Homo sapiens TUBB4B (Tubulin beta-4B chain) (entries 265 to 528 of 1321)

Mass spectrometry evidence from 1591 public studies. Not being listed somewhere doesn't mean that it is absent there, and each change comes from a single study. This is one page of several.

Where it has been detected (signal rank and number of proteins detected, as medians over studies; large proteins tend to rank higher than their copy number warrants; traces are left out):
• gastric tumor tissue immune cells; rank 16 of 1600 (1 study)
• HPAF-II cells; rank 24 of 3800 (2 studies, 17 to 32)
• epithelium overlying fibroblastic foci; rank 20 of 2500 (1 study)
• peripheral blood leukemia cells; rank 30 of 5600 (3 studies, 22 to 41)
• embryoid bodies; rank 34 of 7200 (1 study)
• HaCaT cells; rank 22 of 3000 (8 studies, middle half 17 to 32)
• A549 cells (Homo sapiens with Severe acute respiratory syndrome coronavirus 2); rank 26 of 4100 (4 studies, 15 to 70)
• Huh7 cells; rank 32 of 6200 (13 studies, middle half 10 to 60)
• meninges; rank 20 of 2400 (1 study)
• THP-1 cells; rank 27 of 4400 (17 studies, middle half 19 to 110)
• KYSE-270 cells; rank 37 of 8300 (1 study)
• cerebral organoids; rank 31 of 5700 (8 studies, middle half 14 to 50)
• HFE145 cells; rank 20 of 2400 (1 study)
• A549-hACE2 cells (Homo sapiens with Severe acute respiratory syndrome coronavirus 2); rank 34 of 6700 (1 study)
• bronchial epithelial cells (Homo sapiens with Severe acute respiratory syndrome-related coronavirus); rank 31 of 5400 (1 study)
• A431/CCKBR cells; rank 25 of 3500 (1 study)
• SH-SY5Y cells; rank 36 of 7100 (14 studies, middle half 11 to 230)
• LNCaP cells; rank 33 of 6000 (7 studies, 6 to 230)
• A549 cells; rank 34 of 6200 (29 studies, middle half 20 to 140)
• JJN-3 cells; rank 40 of 8400 (1 study)
• myoblasts (Homo sapiens with Zika virus); rank 25 of 3300 (1 study)
• cerebellum; rank 25 of 3300 (3 studies, 6 to 310)
• A549-hACE2 cells; rank 36 of 6700 (1 study)
• intestinal organoid monolayers (Homo sapiens with microbial community); rank 35 of 6300 (1 study)
• 451Lu cells; rank 28 of 4000 (1 study)
• HEK293 Flp-In cells; rank 41 of 8400 (1 study)
• LS174T cells; rank 32 of 4700 (2 studies, 7 to 56)
• CD34+ hematopoietic stem/progenitor cells; rank 39 of 7000 (1 study)
• NCH82 cells; rank 24 of 2600 (1 study)
• gingival fibroblasts (Homo sapiens with Human alphaherpesvirus 1); rank 34 of 5200 (1 study)
• kidney tubulointerstitium; rank 39 of 6800 (1 study)
• SiHa cells; rank 18 of 1400 (1 study)
• bone marrow; rank 30 of 3800 (2 studies, 24 to 35)
• endometrium; rank 30 of 4000 (1 study)
• memory T cells; rank 36 of 5500 (1 study)
• HepaRG cells; rank 22 of 2000 (3 studies, 19 to 590)
• VL-17A cells; rank 38 of 6100 (1 study)
• colorectal tumor; rank 31 of 4000 (5 studies, 12 to 48)
• CuFi-5 cells; rank 30 of 3700 (1 study)
• platelets; rank 28 of 3300 (6 studies, 7 to 1100)
• BJ fibroblasts; rank 25 of 2500 (1 study)
• medial ganglionic eminence; rank 14 of 760 (1 study)
• AML blasts; rank 38 of 5800 (2 studies, 22 to 55)
• U-87 MG cells; rank 36 of 5200 (4 studies, 13 to 640)
• MCF7-TR cells; rank 29 of 3100 (1 study)
• colorectal adenoma; rank 38 of 5200 (2 studies, 16 to 59)
• meningioma; rank 17 of 1100 (3 studies, 11 to 590)
• regulatory T cells; rank 29 of 3100 (1 study)
• kidney organoids; rank 32 of 3800 (2 studies, 25 to 40)
• LN-18 cells; rank 25 of 2300 (1 study)
• low-density neutrophils; rank 30 of 3200 (1 study)
• SUIT-2.028 cells; rank 22 of 1700 (1 study)
• C1R cells; rank 25 of 2200 (1 study)
• pheochromocytoma cells; rank 32 of 3600 (1 study)
• lung adenocarcinoma cells; rank 40 of 5600 (3 studies, 22 to 210)
• 22Rv1 cells; rank 38 of 5100 (9 studies, middle half 10 to 54)
• KM12C cells; rank 44 of 6800 (1 study)
• colon organoids; rank 31 of 3300 (3 studies, 17 to 33)
• monocyte-derived dendritic cells; rank 25 of 2100 (1 study)
• middle temporal gyrus; rank 31 of 3200 (1 study)
• NT2 cells; rank 42 of 6100 (2 studies, 13 to 72)
• breast tumor; rank 35 of 4100 (7 studies, 13 to 180)
• colon mucosa; rank 34 of 3700 (4 studies, 23 to 92)
• glomeruli; rank 22 of 1600 (3 studies, 21 to 120)
• KM12SM cells; rank 45 of 6700 (1 study)
• iPSC-derived midbrain dopaminergic neurons; rank 46 of 6800 (2 studies, 7 to 84)
• fibroblasts; rank 42 of 5700 (6 studies, 17 to 170)
• proximal tubular epithelial cells; rank 45 of 6400 (1 study)
• C-33 A cells; rank 21 of 1400 (1 study)
• granulosa cells; rank 36 of 4000 (4 studies, 25 to 47)
• iris; rank 30 of 2800 (1 study)
• T47D cells; rank 35 of 3800 (7 studies, 12 to 490)
• CHP-212 cells; rank 25 of 1900 (1 study)
• fibroblasts (Homo sapiens with Murine respirovirus); rank 49 of 7300 (1 study)
• AC16 cells (Homo sapiens with Severe acute respiratory syndrome coronavirus 2); rank 38 of 4400 (1 study)
• gastric tumor stroma; rank 23 of 1500 (1 study)
• HUVEC; rank 39 of 4300 (5 studies, 10 to 1000)
• temporal artery; rank 39 of 4200 (1 study)
• pancreatic tumor epithelium; rank 34 of 3200 (1 study)
• HGEK-16 gingival keratinocytes (Homo sapiens with Aggregatibacter actinomycetemcomitans); rank 35 of 3300 (1 study)
• valve interstitial cells; rank 53 of 7600 (1 study)
• sensorimotor cortex; rank 35 of 3200 (1 study)
• iPSC-derived microglia; rank 51 of 6500 (3 studies, 19 to 86)
• renal proximal tubular epithelial cells (Homo sapiens with BK polyomavirus); rank 55 of 7500 (1 study)
• alveoli; rank 24 of 1400 (1 study)
• mesenchymal stem cells; rank 46 of 5100 (4 studies, 6 to 3200)
• jejunal enterocytes; rank 51 of 6200 (1 study)
• circulating osteoprogenitor cells; rank 35 of 2900 (1 study)
• renal proximal tubular epithelial cells; rank 57 of 7500 (1 study)
• thoracic aorta; rank 55 of 6800 (1 study)
• reticulocytes; rank 23 of 1200 (1 study)
• cardiac microtissue; rank 39 of 3300 (1 study)
• epidermal keratinocytes; rank 37 of 2900 (3 studies, 16 to 110)
• umbilical cord blood; rank 32 of 2200 (1 study)
• retina; rank 44 of 4100 (2 studies, 10 to 78)
• esophagus; rank 44 of 4000 (4 studies, 13 to 830)
• aortic endothelial cells; rank 42 of 3700 (1 study)
• HGEK-16 gingival keratinocytes (Homo sapiens with Aggregatibacter aphrophilus with Aggregatibacter actinomycetemcomitans); rank 40 of 3300 (1 study)
• cerebellar cortex; rank 24 of 1100 (2 studies, 9 to 38)
• CD3+ T cells; rank 39 of 3100 (1 study)
• K562 cells; rank 54 of 5900 (20 studies, middle half 12 to 210)
• iPSC-derived macrophages; rank 48 of 4500 (4 studies, 31 to 73)
• dental pulp; rank 21 of 870 (1 study)
• trophoblast stem cells; rank 47 of 4400 (1 study)
• HGEK-16 gingival keratinocytes (Homo sapiens with Aggregatibacter aphrophilus); rank 41 of 3300 (1 study)
• fibroblastic foci; rank 37 of 2700 (1 study)
• AMO-1 cells; rank 37 of 2600 (1 study)
• AML cells; rank 56 of 6000 (3 studies, 17 to 59)
• KGN cells; rank 49 of 4600 (2 studies, 15 to 83)
• conventional CD4+ T cells; rank 40 of 3000 (1 study)
• epiretinal membrane; rank 25 of 1200 (1 study)
• C-28/I2 cells; rank 46 of 3800 (1 study)
• KMS-34 cells; rank 51 of 4700 (1 study)
• hTERT-BJ-5ta fibroblasts; rank 36 of 2300 (1 study)
• HD-MB03 cells; rank 50 of 4300 (2 studies, 43 to 56)
• tubulointerstitium; rank 27 of 1300 (1 study)
• H1944 cells; rank 39 of 2700 (1 study)
• cortical organoids; rank 53 of 4900 (4 studies, 17 to 1500)
• A549-ACE2 cells (Homo sapiens with Severe acute respiratory syndrome coronavirus 2); rank 56 of 5400 (2 studies, 21 to 92)
• naive T cells; rank 57 of 5400 (1 study)
• monocyte-derived macrophages; rank 46 of 3400 (9 studies, middle half 29 to 76)
• HK-2 cells; rank 54 of 4600 (2 studies, 10 to 97)
• Caco-2 cells; rank 57 of 5200 (5 studies, 12 to 700)
• induced pluripotent stem cells; rank 64 of 6400 (18 studies, middle half 9 to 280)
• ileal surface epithelium; rank 26 of 1100 (1 study)
• MCF10A cells; rank 46 of 3300 (10 studies, middle half 20 to 76)
• blastocyst; rank 62 of 5800 (1 study)
• HFFF-TERT fibroblasts (Homo sapiens with Human betaherpesvirus 5); rank 68 of 7000 (2 studies, 57 to 80)
• pancreatic islets; rank 56 of 4700 (3 studies, 28 to 90)
• ascending colon; rank 39 of 2300 (1 study)
• brainstem organoids; rank 45 of 3000 (1 study)
• amygdala; rank 34 of 1700 (1 study)
• MM.1S cells; rank 63 of 5900 (5 studies, 19 to 290)
• A549-ACE2 cells; rank 61 of 5400 (2 studies, 22 to 100)
• iPSC-derived cardiac cells; rank 70 of 6800 (1 study)
• HSC-6 cells; rank 49 of 3200 (1 study)
• HGEK-16 gingival keratinocytes; rank 48 of 3100 (1 study)
• intrahepatic cholangiocarcinoma cell lines; rank 45 of 2700 (1 study)
• hepatocyte-like cells; rank 50 of 3300 (1 study)
• chronic lymphocytic leukemia cells; rank 54 of 3800 (3 studies, 38 to 270)
• PANC-1 and stellate cell co-culture; rank 41 of 2200 (1 study)
• right atrium; rank 64 of 5200 (2 studies, 48 to 79)
• pancreatic cancer cell lines; rank 52 of 3500 (1 study)
• RPE1 cells; rank 48 of 3000 (6 studies, 9 to 180)
• nasal mucosa; rank 26 of 860 (1 study)
• ML-2 cells; rank 69 of 5800 (1 study)
• lung fibroblasts on scaffold; rank 18 of 390 (1 study)
• adrenal medulla; rank 45 of 2400 (1 study)
• HepG2 cells; rank 74 of 6400 (18 studies, middle half 22 to 250)
• DU145 cells; rank 73 of 6200 (2 studies, 15 to 130)
• left atrium; rank 69 of 5300 (1 study)
• pancreatic ductal adenocarcinoma cells; rank 36 of 1400 (1 study)
• MKN45 cells; rank 47 of 2400 (1 study)
• ovary; rank 58 of 3600 (2 studies, 37 to 78)
• neural stem cells; rank 88 of 8400 (2 studies, 1 to 180)
• medulloblastoma tumor; rank 88 of 8300 (1 study)
• occipital artery; rank 63 of 4200 (1 study)
• CD8+ T cells; rank 48 of 2400 (4 studies, 9 to 140)
• glioblastoma; rank 53 of 2900 (6 studies, 7 to 350)
• esophageal epithelium; rank 49 of 2500 (1 study)
• tonsil; rank 59 of 3600 (2 studies, 26 to 92)
• bone marrow mesenchymal stromal cells; rank 68 of 4800 (2 studies, 26 to 110)
• NCI-H1975 cells; rank 73 of 5500 (2 studies, 17 to 130)
• VCaP cells; rank 80 of 6300 (2 studies, 13 to 150)
• lymph node; rank 46 of 2000 (1 study)
• HFFF-TERT fibroblasts (Homo sapiens with human cytomegalovirus); rank 78 of 5800 (1 study)
• intestine; rank 50 of 2400 (2 studies, 15 to 86)
• SU.86.86 cells; rank 93 of 7900 (1 study)
• hepatocyte spheroids; rank 58 of 3100 (2 studies, 50 to 67)
• epithelial cells; rank 56 of 2900 (1 study)
• Huh-7 Lunet cells; rank 55 of 2700 (1 study)
• MelJuSo cells; rank 76 of 5000 (2 studies, 20 to 130)
• semen; rank 39 of 1300 (2 studies, 18 to 60)
• MV4-11 cells; rank 88 of 6300 (6 studies, 9 to 560)
• urothelial cells (Homo sapiens with BK polyomavirus); rank 97 of 7500 (1 study)
• NUGC-4 cells; rank 54 of 2300 (1 study)
• OCI-AML5 cells; rank 86 of 5900 (1 study)
• ileum; rank 67 of 3500 (1 study)
• brain organoids (Homo sapiens with Oropouche virus); rank 83 of 5200 (1 study)
• Jurkat cells; rank 89 of 5900 (18 studies, middle half 11 to 260)
• urothelial cells; rank 100 of 7500 (1 study)
• colon; rank 77 of 4300 (8 studies, middle half 39 to 240)
• right ventricle myocardium; rank 60 of 2600 (1 study)
• BLM cells; rank 110 of 7700 (1 study)
• PC-3 cells; rank 92 of 5800 (10 studies, middle half 17 to 350)
• hTERT RPE-1 cells; rank 100 of 7100 (3 studies, 16 to 2800)
• podocytes; rank 63 of 2700 (2 studies, 5 to 120)
• H441 cells; rank 110 of 7600 (3 studies, 25 to 1200)
• naive pluripotent stem cells; rank 81 of 4300 (1 study)
• H1792 cells; rank 67 of 2900 (1 study)
• 92-1 cells; rank 68 of 2900 (1 study)
• type 2 skeletal muscle fibers; rank 55 of 1900 (1 study)
• ovarian carcinoma; rank 84 of 4400 (1 study)
• left ventricle; rank 91 of 5000 (5 studies, 62 to 310)
• cardiac fibroblasts; rank 73 of 3200 (2 studies, 10 to 140)
• SK-MEL-147 cells; rank 120 of 8000 (1 study)
• lung; rank 74 of 3200 (10 studies, middle half 38 to 320)
• iPSC-derived cortical neurons; rank 100 of 5500 (2 studies, 8 to 190)
• CD4+ T cells; rank 71 of 2700 (5 studies, 8 to 120)
• intracellular in epithelial cells (Pseudomonas aeruginosa with Homo sapiens); rank 89 of 4200 (1 study)
• oral squamous cell carcinoma; rank 93 of 4600 (1 study)
• HFFF-TERT fibroblasts; rank 110 of 6900 (2 studies, 45 to 180)
• SW620 cells; rank 98 of 5000 (6 studies, 11 to 570)
• midbrain organoids; rank 69 of 2500 (1 study)
• HFFF-TERT fibroblasts (Homo sapiens with Vaccinia virus); rank 120 of 6900 (2 studies, 45 to 190)
• UPMM2 cells; rank 77 of 3000 (1 study)
• endometrial organoids; rank 46 of 1100 (1 study)
• neuroepithelial stem cells; rank 81 of 3200 (1 study)
• type 1 skeletal muscle fibers; rank 62 of 1900 (1 study)
• prostate; rank 73 of 2500 (5 studies, 36 to 150)
• monocytes; rank 81 of 3100 (2 studies, 31 to 130)
• skin mast cells; rank 81 of 2900 (1 study)
• brain parenchyma; rank 36 of 570 (1 study)
• fibroblasts (Homo sapiens with human cytomegalovirus); rank 120 of 6600 (1 study)
• H1299 cells; rank 130 of 7300 (3 studies, 13 to 130)
• subcutaneous adipose tissue; rank 86 of 3100 (4 studies, 22 to 150)
• iPSC-derived astrocytes; rank 130 of 6800 (4 studies, 24 to 180)
• neutrophils; rank 86 of 3100 (4 studies, 70 to 1100)
• motor cortex; rank 86 of 3000 (1 study)
• MOLM-13 cells; rank 140 of 7600 (2 studies, 8 to 260)
• vertebral bone; rank 30 of 360 (1 study)
• kidney; rank 80 of 2500 (9 studies, middle half 22 to 350)
• neural progenitor cells; rank 110 of 4700 (4 studies, 8 to 410)
• heart left ventricle; rank 90 of 3100 (5 studies, 53 to 3700)
• skin-derived mast cells; rank 100 of 4100 (1 study)
• left atrial appendage; rank 77 of 2200 (1 study)
• neuroblastoma cells; rank 80 of 2300 (2 studies, 18 to 140)
• cervix; rank 36 of 460 (1 study)
• pancreatic tumor stroma; rank 74 of 1900 (1 study)
• thyroid; rank 76 of 1900 (3 studies, 65 to 150)
• glioma stem cells; rank 150 of 6800 (2 studies, 73 to 220)
• synovial fibroblasts; rank 83 of 2200 (3 studies, 27 to 870)
• testis; rank 110 of 3900 (2 studies, 35 to 190)
• THP-1 macrophages; rank 130 of 5100 (8 studies, middle half 32 to 250)
• iPSC-derived midbrain progenitor cells; rank 150 of 6700 (1 study)
• dermis; rank 86 of 2300 (3 studies, 74 to 230)
• prostate cancer organoids; rank 150 of 7100 (1 study)
• prostate tumor xenograft; rank 71 of 1500 (1 study)
• NB4 cells; rank 140 of 6000 (1 study)
• CA1 region of hippocampus; rank 140 of 5300 (1 study)
• UPMM3 cells; rank 110 of 3200 (1 study)
• KG-1a cells; rank 150 of 6000 (1 study)
• epidermis; rank 82 of 1900 (5 studies, 34 to 320)
• Mono-Mac-6 cells; rank 150 of 6000 (1 study)
• thyroid gland; rank 120 of 4000 (3 studies, 70 to 2200)
• femoral artery; rank 120 of 3600 (1 study)
• induced neurons; rank 150 of 5900 (5 studies, 2 to 540)
• choroid plexus organoids; rank 160 of 6300 (1 study)
• prefrontal cortex; rank 79 of 1600 (3 studies, 40 to 110)
• entorhinal cortex; rank 140 of 4800 (1 study)
• T cells; rank 130 of 4000 (7 studies, 16 to 370)
• pancreas; rank 120 of 3600 (6 studies, 29 to 530)
• liver; rank 140 of 4700 (20 studies, middle half 72 to 240)
• abdominal aorta; rank 50 of 600 (1 study)
• tumor interstitial fluid; rank 97 of 2200 (1 study)
• differentiated neurons; rank 120 of 3200 (1 study)
• SCC-25 cells; rank 120 of 3300 (1 study)
• adipose tissue mast cells; rank 110 of 3000 (1 study)
• inner limiting membrane; rank 54 of 670 (1 study)
• anterior lens capsule; rank 150 of 5500 (1 study)
• appendix; rank 94 of 2000 (1 study)
• right atrial appendage; rank 130 of 3900 (1 study)
• perirhinal cortex; rank 150 of 4900 (1 study)
• HMy2.C1R cells; rank 190 of 7700 (1 study)